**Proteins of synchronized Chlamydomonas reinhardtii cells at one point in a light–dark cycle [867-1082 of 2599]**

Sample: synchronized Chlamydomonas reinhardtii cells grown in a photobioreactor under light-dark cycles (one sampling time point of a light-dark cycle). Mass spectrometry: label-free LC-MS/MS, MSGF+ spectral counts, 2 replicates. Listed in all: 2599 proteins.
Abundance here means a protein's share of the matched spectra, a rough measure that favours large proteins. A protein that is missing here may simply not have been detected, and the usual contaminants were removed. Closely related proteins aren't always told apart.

| Rank | Gene name | Description | Amount (%) | Seen in |
| --- | --- | --- | --- | --- |
| 867 | Cre13.g585301.t1.1 |  | 0.03 | 2/2 |
| 868 | CHLRE_03g158750v5 | RNA helicase | 0.03 | 2/2 |
| 869 | CHLRE_03g180800v5 | Histone deacetylase interacting domain-containing protein | 0.03 | 2/2 |
| 870 | CHLRE_01g014350v5 | Glutaredoxin-dependent peroxiredoxin | 0.03 | 2/2 |
| 871 | CHLRE_12g492350v5 | Uncharacterized protein | 0.03 | 2/2 |
| 872 | Cre01.g051900.t1.2 |  | 0.03 | 2/2 |
| 873 | CHLRE_16g676314v5 | Eukaryotic translation initiation factor 3 subunit H | 0.03 | 2/2 |
| 874 | CHLRE_03g198850v5 | PsbP C-terminal domain-containing protein | 0.03 | 2/2 |
| 875 | CHLRE_12g502200v5 | Translation initiation factor eIF2B subunit epsilon | 0.03 | 2/2 |
| 876 | CHLRE_01g034950v5 | ABC transporter domain-containing protein | 0.03 | 2/2 |
| 877 | CHLRE_03g182500v5 | Signal recognition particle subunit SRP72 | 0.03 | 2/2 |
| 878 | CHLRE_07g313122v5 | Probable glutamyl endopeptidase, chloroplastic | 0.03 | 2/2 |
| 879 | Cre06.g252650.t1.2 |  | 0.03 | 2/2 |
| 880 | CHLRE_02g088600v5 | ATP citrate synthase | 0.03 | 2/2 |
| 881 | CHLRE_16g669550v5 | cysteine-S-conjugate beta-lyase | 0.03 | 2/2 |
| 882 | CHLRE_14g630400v5 | NADP-dependent oxidoreductase domain-containing protein | 0.03 | 2/2 |
| 883 | CHLRE_06g261800v5 | Uncharacterized protein | 0.03 | 2/2 |
| 884 | CHLRE_16g682300v5 | 40S ribosomal protein S26 | 0.03 | 2/2 |
| 885 | CHLRE_10g423300v5 | Peptidase S9 prolyl oligopeptidase catalytic domain-containing protein | 0.03 | 2/2 |
| 886 | CHLRE_13g562750v5 | Uncharacterized protein | 0.03 | 2/2 |
| 887 | CHLRE_14g632000v5 | GrpE protein homolog | 0.03 | 2/2 |
| 888 | CHLRE_16g660800v5 | Tim44-like domain-containing protein | 0.03 | 2/2 |
| 889 | CHLRE_11g467778v5 | uracil phosphoribosyltransferase | 0.03 | 2/2 |
| 890 | CHLRE_03g149250v5 | Isocitrate lyase | 0.03 | 2/2 |
| 891 | CHLRE_16g673001v5 | Lipid desaturase domain-containing protein | 0.03 | 2/2 |
| 892 | CHLRE_16g677500v5 | Adenylyl-sulfate kinase | 0.03 | 2/2 |
| 893 | CHLRE_07g316000v5 | Uncharacterized protein | 0.03 | 2/2 |
| 894 | CHLRE_06g283800v5 | Uncharacterized protein | 0.03 | 2/2 |
| 895 | CHLRE_03g155001v5 | isoamylase | 0.03 | 2/2 |
| 896 | CHLRE_04g225400v5 | Uncharacterized protein | 0.03 | 2/2 |
| 897 | CHLRE_10g429150v5 | anthranilate phosphoribosyltransferase | 0.03 | 2/2 |
| 898 | CHLRE_06g257950v5 | Aspartate aminotransferase | 0.03 | 2/2 |
| 899 | CHLRE_12g522450v5 | Uncharacterized protein | 0.03 | 2/2 |
| 900 | CHLRE_11g477625v5 | magnesium chelatase | 0.03 | 2/2 |
| 901 | CHLRE_02g095146v5 | Uncharacterized protein | 0.03 | 2/2 |
| 902 | CHLRE_16g661350v5 | Rubisco LSMT substrate-binding domain-containing protein | 0.03 | 2/2 |
| 903 | CHLRE_01g050850v5 | Serine/threonine-protein phosphatase | 0.03 | 2/2 |
| 904 | CHLRE_08g382800v5 | Uncharacterized protein | 0.03 | 2/2 |
| 905 | CHLRE_09g414050v5 | RuvB-like helicase | 0.03 | 2/2 |
| 906 | CHLRE_02g073200v5 | Threonine dehydratase | 0.029 | 2/2 |
| 907 | CHLRE_09g394550v5 | ribose-phosphate diphosphokinase | 0.029 | 2/2 |
| 908 | PSBR | Photosystem II protein PSBR, chloroplastic | 0.029 | 2/2 |
| 909 | CHLRE_08g368950v5 | 3-dehydroquinate synthase, chloroplastic | 0.029 | 2/2 |
| 910 | CHLRE_17g726050v5 | Ubiquitin carboxyl-terminal hydrolase | 0.029 | 2/2 |
| 911 | CHLRE_17g701500v5 | DnaJ-like protein | 0.029 | 2/2 |
| 912 | CHLRE_17g728800v5 | Isopropylmalate dehydrogenase-like domain-containing protein | 0.029 | 2/2 |
| 913 | CHLRE_12g547300v5 | ABC transporter domain-containing protein | 0.029 | 2/2 |
| 914 | CHLRE_09g410600v5 | protein-serine/threonine phosphatase | 0.029 | 2/2 |
| 915 | CHLRE_18g749497v5 | phosphoribosylamine--glycine ligase | 0.029 | 2/2 |
| 916 | CHLRE_07g341550v5 | Uncharacterized protein | 0.029 | 2/2 |
| 917 | CHLRE_03g145127v5 | PLD phosphodiesterase domain-containing protein | 0.029 | 2/2 |
| 918 | CHLRE_06g284600v5 | Uncharacterized protein | 0.029 | 2/2 |
| 919 | CHLRE_06g261750v5 | Uncharacterized protein | 0.029 | 2/2 |
| 920 | CHLRE_01g027550v5 | Cytochrome P450 | 0.028 | 2/2 |
| 921 | CHLRE_02g093450v5 | fructose-bisphosphate aldolase | 0.028 | 2/2 |
| 922 | CHLRE_11g476550v5 | Enoyl reductase (ER) domain-containing protein | 0.028 | 2/2 |
| 923 | Cre02.g076900.t1.1 |  | 0.028 | 2/2 |
| 924 | Cre01.g052250.t1.2 |  | 0.028 | 2/2 |
| 925 | CHLRE_06g294000v5 | Dienelactone hydrolase domain-containing protein | 0.028 | 2/2 |
| 926 | CHLRE_09g393506v5 | Uncharacterized protein | 0.028 | 2/2 |
| 927 | CHLRE_16g682725v5 | Uncharacterized protein | 0.028 | 2/2 |
| 928 | CHLRE_04g214503v5 | 40S ribosomal protein S12 | 0.028 | 2/2 |
| 929 | CHLRE_04g213250v5 | Uncharacterized protein | 0.028 | 2/2 |
| 930 | CHLRE_07g349350v5 | Uncharacterized protein | 0.028 | 2/2 |
| 931 | CHLRE_17g743897v5 | thioredoxin-dependent peroxiredoxin | 0.028 | 2/2 |
| 932 | CHLRE_06g278169v5 | Uncharacterized protein | 0.028 | 2/2 |
| 933 | CHLRE_12g558100v5 | Protein arginine N-methyltransferase domain-containing protein | 0.028 | 2/2 |
| 934 | CHLRE_02g083800v5 | NAD(P)-binding domain-containing protein | 0.028 | 2/2 |
| 935 | CHLRE_12g514500v5 | Small ribosomal subunit protein uS17 N-terminal domain-containing protein | 0.028 | 2/2 |
| 936 | SULTR2 | Proton/sulfate cotransporter 2 | 0.028 | 2/2 |
| 937 | CHLRE_08g378000v5 | DFDF domain-containing protein | 0.028 | 2/2 |
| 938 | CHLRE_16g689050v5 | Acyl-coenzyme A oxidase | 0.028 | 2/2 |
| 939 | CHLRE_10g436500v5 | Survival protein SurE-like phosphatase/nucleotidase domain-containing protein | 0.028 | 2/2 |
| 940 | CHLRE_10g420750v5 | Ribosomal protein eL8/eL30/eS12/Gadd45 domain-containing protein | 0.028 | 2/2 |
| 941 | CHLRE_06g267600v5 | Uncharacterized protein | 0.028 | 2/2 |
| 942 | CHLRE_12g541800v5 | Prolyl endopeptidase | 0.028 | 2/2 |
| 943 | CHLRE_01g022500v5 | Uncharacterized protein | 0.028 | 2/2 |
| 944 | CHLRE_07g327400v5 | NADH:ubiquinone oxidoreductase 30kDa subunit domain-containing protein | 0.028 | 2/2 |
| 945 | CHLRE_03g204350v5 | ATP-dependent Clp protease proteolytic subunit | 0.028 | 2/2 |
| 946 | CHLRE_09g405050v5 | Uncharacterized protein | 0.028 | 2/2 |
| 947 | CHLRE_03g201100v5 | AAA+ ATPase domain-containing protein | 0.027 | 2/2 |
| 948 | CHLRE_12g501200v5 | SKP1-like protein | 0.027 | 2/2 |
| 949 | CHLRE_12g517400v5 | Uncharacterized protein | 0.027 | 2/2 |
| 950 | CHLRE_17g742200v5 | Regulator of chromosome condensation | 0.027 | 2/2 |
| 951 | CHLRE_13g567850v5 | H/ACA ribonucleoprotein complex subunit | 0.027 | 2/2 |
| 952 | CHLRE_12g539100v5 | RNA helicase | 0.027 | 2/2 |
| 953 | CHLRE_02g092400v5 | NTF2 domain-containing protein | 0.027 | 2/2 |
| 954 | CHLRE_01g044600v5 | SMP-LTD domain-containing protein | 0.027 | 2/2 |
| 955 | CHLRE_14g627850v5 | 4-hydroxy-tetrahydrodipicolinate reductase | 0.027 | 2/2 |
| 956 | CHLRE_03g202950v5 | Calmodulin | 0.027 | 2/2 |
| 957 | CreCp.g010100_psaC |  | 0.027 | 2/2 |
| 958 | CHLRE_16g666050v5 | Saccharopine dehydrogenase NADP binding domain-containing protein | 0.027 | 2/2 |
| 959 | CHLRE_13g573400v5 | Uncharacterized protein | 0.027 | 2/2 |
| 960 | CHLRE_14g631600v5 | Pyrroline-5-carboxylate reductase catalytic N-terminal domain-containing protein | 0.027 | 2/2 |
| 961 | CHLRE_06g278236v5 | Methyltransferase type 11 domain-containing protein | 0.027 | 2/2 |
| 962 | CHLRE_02g111800v5 | Uncharacterized protein | 0.027 | 2/2 |
| 963 | CHLRE_16g664000v5 | SET domain-containing protein | 0.027 | 2/2 |
| 964 | CHLRE_09g388500v5 | Rubisco LSMT substrate-binding domain-containing protein | 0.027 | 2/2 |
| 965 | CHLRE_08g372000v5 | Uncharacterized protein | 0.027 | 2/2 |
| 966 | CHLRE_03g176250v5 | V-type proton ATPase subunit | 0.027 | 2/2 |
| 967 | Cre06.g251500.t1.2 |  | 0.027 | 2/2 |
| 968 | CHLRE_12g549350v5 | Uncharacterized protein | 0.027 | 2/2 |
| 969 | CHLREDRAFT_32523 | Acyl-lipid (7-3)-desaturase, chloroplastic | 0.027 | 2/2 |
| 970 | CHLRE_06g308850v5 | Uncharacterized protein | 0.027 | 2/2 |
| 971 | ERY2 | Large ribosomal subunit protein uL22c | 0.027 | 2/2 |
| 972 | CHLRE_02g089100v5 | Coatomer subunit delta | 0.027 | 2/2 |
| 973 | CHLRE_11g467773v5 | Uncharacterized protein | 0.027 | 2/2 |
| 974 | Cre03.g156600.t1.2 |  | 0.027 | 2/2 |
| 975 | CHLRE_07g335300v5 | 3-oxoacyl-[acyl-carrier-protein] synthase | 0.027 | 2/2 |
| 976 | CHLRE_13g588100v5 | Peptidyl-prolyl cis-trans isomerase | 0.027 | 2/2 |
| 977 | CHLRE_06g261150v5 | biotin synthase | 0.027 | 2/2 |
| 978 | CHLRE_08g372250v5 | ABC transporter domain-containing protein | 0.027 | 2/2 |
| 979 | CHLRE_10g439850v5 | Transmembrane 9 superfamily member | 0.027 | 2/2 |
| 980 | CHLRE_12g527550v5 | Uncharacterized protein | 0.027 | 2/2 |
| 981 | CHLRE_02g079550v5 | Dynamin-related GTPase | 0.027 | 2/2 |
| 982 | CHLRE_13g567700v5 | Histone H2A | 0.027 | 2/2 |
| 983 | CHLRE_16g662600v5 | Uncharacterized protein | 0.027 | 2/2 |
| 984 | CHLRE_05g232150v5 | Glutamate dehydrogenase | 0.026 | 2/2 |
| 985 | CHLRE_10g459500v5 | Nucleolar GTP-binding protein 1 | 0.026 | 2/2 |
| 986 | CHLRE_12g498100v5 | Eukaryotic translation initiation factor 3 subunit E | 0.026 | 2/2 |
| 987 | CHLRE_03g206929v5 | Peptidase M50 domain-containing protein | 0.026 | 2/2 |
| 988 | CHLRE_03g145967v5 | tRNA-binding domain-containing protein | 0.026 | 2/2 |
| 989 | CHLRE_13g608000v5 | NAD(P)-binding domain-containing protein | 0.026 | 2/2 |
| 990 | CHLRE_01g062172v5 | Histone H2B | 0.026 | 2/2 |
| 991 | CHLRE_09g404000v5 | Thylakoid lumenal 17.4 kDa protein, chloroplastic | 0.026 | 2/2 |
| 992 | CHLRE_09g401886v5 | Cytochrome c peroxidase, mitochondrial | 0.026 | 2/2 |
| 993 | CHLRE_17g742300v5 | glutathione transferase | 0.026 | 2/2 |
| 994 | CHLRE_11g478100v5 | SnoaL-like domain-containing protein | 0.026 | 2/2 |
| 995 | CHLRE_08g368400v5 | thioredoxin-disulfide reductase (NADPH) | 0.026 | 2/2 |
| 996 | CHLRE_05g238322v5 | tryptophan--tRNA ligase | 0.026 | 2/2 |
| 997 | CHLRE_08g360950v5 | Uncharacterized protein | 0.026 | 2/2 |
| 998 | CHLRE_17g712100v5 | monodehydroascorbate reductase (NADH) | 0.026 | 2/2 |
| 999 | CHLRE_12g519300v5 | Uncharacterized protein | 0.026 | 2/2 |
| 1000 | CHLRE_02g111450v5 | Uncharacterized protein | 0.026 | 2/2 |
| 1001 | CHLRE_06g259850v5 | Uncharacterized protein | 0.026 | 2/2 |
| 1002 | CHLRE_10g446350v5 | PsbP C-terminal domain-containing protein | 0.026 | 2/2 |
| 1003 | CHLRE_12g487100v5 | methionine--tRNA ligase | 0.026 | 2/2 |
| 1004 | CHLRE_11g467767v5 | NADH dehydrogenase [ubiquinone] 1 alpha subcomplex subunit 12 | 0.026 | 2/2 |
| 1005 | CHLRE_08g379200v5 | Uncharacterized protein | 0.025 | 2/2 |
| 1006 | CHLRE_03g203800v5 | Uncharacterized protein | 0.025 | 2/2 |
| 1007 | CHLRE_01g023787v5 | ABC transporter domain-containing protein | 0.025 | 2/2 |
| 1008 | CHLRE_03g199900v5 | eIF-4F 25 kDa subunit | 0.025 | 2/2 |
| 1009 | CHLRE_01g000900v5 | Uncharacterized protein | 0.025 | 2/2 |
| 1010 | CHLRE_16g665250v5 | Thylakoid membrane protein | 0.025 | 2/2 |
| 1011 | CHLRE_04g216950v5 | beta-ketoacyl-[acyl-carrier-protein] synthase III | 0.025 | 2/2 |
| 1012 | CHLRE_10g436350v5 | shikimate kinase | 0.025 | 2/2 |
| 1013 | CHLRE_12g524400v5 | HP domain-containing protein | 0.025 | 2/2 |
| 1014 | CHLRE_12g558650v5 | Translation initiation factor eIF2B subunit delta | 0.025 | 2/2 |
| 1015 | CHLRE_01g051500v5 | Uncharacterized protein | 0.025 | 2/2 |
| 1016 | CHLRE_10g439150v5 | AAA+ ATPase domain-containing protein | 0.025 | 2/2 |
| 1017 | CHLRE_06g251400v5 | Uncharacterized protein | 0.025 | 2/2 |
| 1018 | CHLRE_11g467350v5 | Acyl-coenzyme A oxidase | 0.025 | 2/2 |
| 1019 | CHLRE_01g038250v5 | Serine decarboxylase | 0.025 | 2/2 |
| 1020 | CHLRE_12g548000v5 | BP28 C-terminal domain-containing protein | 0.025 | 2/2 |
| 1021 | Cre16.g683050.t1.1 |  | 0.025 | 2/2 |
| 1022 | CHLRE_06g285250v5 | Chlorophyll a-b binding protein, chloroplastic | 0.024 | 1/2 |
| 1023 | CHLRE_02g085900v5 | Inositol-1-monophosphatase | 0.024 | 2/2 |
| 1024 | CHLRE_12g490000v5 | S1 motif domain-containing protein | 0.024 | 2/2 |
| 1025 | Cre09.g393150.t1.2 |  | 0.024 | 2/2 |
| 1026 | CHLRE_16g652100v5 | Methionine aminopeptidase 2 | 0.024 | 2/2 |
| 1027 | CHLRE_09g409100v5 | Uroporphyrinogen-III synthase | 0.024 | 2/2 |
| 1028 | CHLRE_06g273413v5 | SAM-dependent MTase RsmB/NOP-type domain-containing protein | 0.024 | 2/2 |
| 1029 | CHLRE_12g519900v5 | Mur ligase central domain-containing protein | 0.024 | 2/2 |
| 1030 | CHLRE_01g030850v5 | Proteasome subunit alpha type | 0.024 | 2/2 |
| 1031 | CHLRE_12g520600v5 | Uncharacterized protein | 0.024 | 2/2 |
| 1032 | CHLRE_11g478240v5 | COP9 signalosome complex subunit 4 | 0.024 | 2/2 |
| 1033 | CHLRE_17g715350v5 | Arf-GAP domain-containing protein | 0.024 | 2/2 |
| 1034 | CHLRE_12g524300v5 | Uncharacterized protein | 0.024 | 2/2 |
| 1035 | CHLRE_06g262100v5 | glutathione-disulfide reductase | 0.024 | 2/2 |
| 1036 | CHLRE_14g620350v5 | 3,4-dihydroxy-2-butanone-4-phosphate synthase | 0.024 | 2/2 |
| 1037 | CHLRE_16g663200v5 | cGMP-dependent protein kinase | 0.024 | 2/2 |
| 1038 | CHLRE_12g537450v5 | Uncharacterized protein | 0.024 | 2/2 |
| 1039 | CHLRE_14g619166v5 | non-specific serine/threonine protein kinase | 0.024 | 2/2 |
| 1040 | CreCp.g002300_rpl16 |  | 0.024 | 2/2 |
| 1041 | CHLRE_06g271850v5 | ABC transporter domain-containing protein | 0.024 | 2/2 |
| 1042 | CHLRE_12g495650v5 | Guanine nucleotide-binding protein subunit beta-like protein | 0.024 | 2/2 |
| 1043 | CHLRE_12g528950v5 | PUM-HD domain-containing protein | 0.024 | 2/2 |
| 1044 | CHLRE_04g211800v5 | Uncharacterized protein | 0.024 | 2/2 |
| 1045 | CHLRE_10g449550v5 | Glutaredoxin-dependent peroxiredoxin | 0.024 | 2/2 |
| 1046 | Cre06.g252550.t1.1 |  | 0.024 | 2/2 |
| 1047 | CHLRE_06g261450v5 | Uncharacterized protein | 0.024 | 2/2 |
| 1048 | CHLRE_02g143650v5 | Uncharacterized protein | 0.024 | 2/2 |
| 1049 | Cre13.g585150.t1.2 |  | 0.024 | 2/2 |
| 1050 | CHLRE_16g694400v5 | Mce/MlaD domain-containing protein | 0.024 | 2/2 |
| 1051 | Cre09.g390050.t1.2 |  | 0.024 | 2/2 |
| 1052 | CHLRE_17g734644v5 | Squalene monooxygenase | 0.024 | 2/2 |
| 1053 | CHLRE_10g460050v5 | Chloroplast Flu-like protein long form | 0.024 | 2/2 |
| 1054 | CHLRE_10g432900v5 | NADP-dependent oxidoreductase domain-containing protein | 0.024 | 2/2 |
| 1055 | CHLRE_12g517100v5 | Chalcone-flavonone isomerase family protein | 0.024 | 2/2 |
| 1056 | CHLRE_10g456050v5 | NAD(P)H dehydrogenase (quinone) | 0.024 | 2/2 |
| 1057 | CHLRE_09g388726v5 | Uncharacterized protein | 0.024 | 2/2 |
| 1058 | CHLRE_06g306850v5 | RNA helicase | 0.024 | 2/2 |
| 1059 | CHLRE_12g498950v5 | C2 domain-containing protein | 0.024 | 2/2 |
| 1060 | CHLRE_11g467535v5 | Uncharacterized protein | 0.024 | 2/2 |
| 1061 | CHLRE_10g437450v5 | Heterogeneous nuclear ribonucleoprotein Q acidic domain-containing protein | 0.024 | 2/2 |
| 1062 | CHLRE_17g708300v5 | PCI domain-containing protein | 0.024 | 2/2 |
| 1063 | CHLRE_11g481126v5 | Oxidoreductase FAD/NAD(P)-binding domain-containing protein | 0.024 | 2/2 |
| 1064 | CHLRE_04g214501v5 | polyribonucleotide nucleotidyltransferase | 0.024 | 2/2 |
| 1065 | CHLRE_02g092350v5 | Uncharacterized protein | 0.024 | 2/2 |
| 1066 | CHLRE_10g419050v5 | Uncharacterized protein | 0.024 | 2/2 |
| 1067 | CHLRE_08g368450v5 | Ribophorin II | 0.024 | 2/2 |
| 1068 | CHLRE_13g605650v5 | Aldehyde dehydrogenase domain-containing protein | 0.024 | 2/2 |
| 1069 | CHLRE_03g193850v5 | Succinate--CoA ligase [ADP-forming] subunit alpha, mitochondrial | 0.024 | 2/2 |
| 1070 | CHLRE_06g304300v5 | Proteasome endopeptidase complex | 0.024 | 2/2 |
| 1071 | CHLRE_01g042550v5 | ER membrane protein complex subunit 1 | 0.024 | 2/2 |
| 1072 | CHLRE_12g511850v5 | Protein kinase domain-containing protein | 0.024 | 2/2 |
| 1073 | CHLRE_12g484700v5 | Uncharacterized protein | 0.024 | 2/2 |
| 1074 | CHLRE_16g692751v5 | Uncharacterized protein | 0.024 | 2/2 |
| 1075 | CHLRE_12g534700v5 | peptidylprolyl isomerase | 0.024 | 2/2 |
| 1076 | CHLRE_10g423500v5 | heme oxygenase (biliverdin-producing) | 0.024 | 2/2 |
| 1077 | CHLRE_14g621751v5 | UTP-monosaccharide-1-phosphate uridylyltransferase | 0.024 | 2/2 |
| 1078 | CHLRE_05g241450v5 | SRP54-type proteins GTP-binding domain-containing protein | 0.023 | 2/2 |
| 1079 | CHLRE_03g180850v5 | Protein transport protein SEC23 | 0.023 | 2/2 |
| 1080 | CHLRE_16g658650v5 | Myosin heavy chain | 0.023 | 2/2 |
| 1081 | CHLRE_02g142266v5 | CYP97A5 | 0.023 | 2/2 |
| 1082 | CHLRE_09g396624v5 | RING-type domain-containing protein | 0.023 | 2/2 |